## SPINK4 Serine protease inhibitor Kazal-type 4 in Homo sapiens

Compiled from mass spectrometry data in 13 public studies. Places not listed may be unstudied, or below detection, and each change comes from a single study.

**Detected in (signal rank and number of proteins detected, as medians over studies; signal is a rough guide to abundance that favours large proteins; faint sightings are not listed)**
aqueous humor	no. 340 of 780 (5 studies, 230 to 370)
ileum	no. 980 of 3500 (1 study)
colorectal tumor	no. 1800 of 10000 (1 study)
colorectal cancer organoids	no. 1700 of 6200 (1 study)
intestine	no. 1100 of 2200 (1 study)

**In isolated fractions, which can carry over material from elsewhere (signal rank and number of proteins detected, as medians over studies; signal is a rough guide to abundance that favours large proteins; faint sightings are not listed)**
colorectal cancer organoids, culture medium	no. 14 of 3700 (1 study)

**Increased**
palbociclib (7 days) vs DMSO, in serum-free culture medium of human MDA-MB-231 breast cancer cells: 2.1× (n=3)
signet ring carcinoma cells vs non-cancerous epithelial cells, in laser-microdissected cells from formalin-fixed prostate tissue of a patient with signet ring cell carcinoma: quantified only in signet ring cells (n=3)

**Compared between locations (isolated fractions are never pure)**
Venus-positive (proglucagon-expressing) cells vs Venus-negative cells, in FACS-sorted cells from human ileal organoids with a Venus reporter in the proglucagon gene: quantified only in Venus negative (n=3)